# Sus scrofa LOC100624785 – Tubulin beta chain

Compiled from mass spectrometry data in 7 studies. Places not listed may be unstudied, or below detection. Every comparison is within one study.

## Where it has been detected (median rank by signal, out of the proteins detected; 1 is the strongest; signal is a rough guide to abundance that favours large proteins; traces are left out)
* lung | rank 400 of 4600 (1 study)
* sperm | rank 780 of 1800 (1 study)
* endometrium | rank 1800 of 5100 (1 study)
* breast | rank 1300 of 2200 (1 study)
* liver | rank 2100 of 5600 (1 study)
* kidney | rank 1900 of 3300 (1 study)

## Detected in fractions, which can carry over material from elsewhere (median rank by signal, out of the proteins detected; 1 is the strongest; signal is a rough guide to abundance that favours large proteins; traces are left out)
* liver, microsomes | rank 77 of 1600 (1 study)

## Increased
* liver of 3-day-old wild-type piglets; born to hyperglycemic mothers vs born to normoglycemic mothers: 1.7-fold (n=9)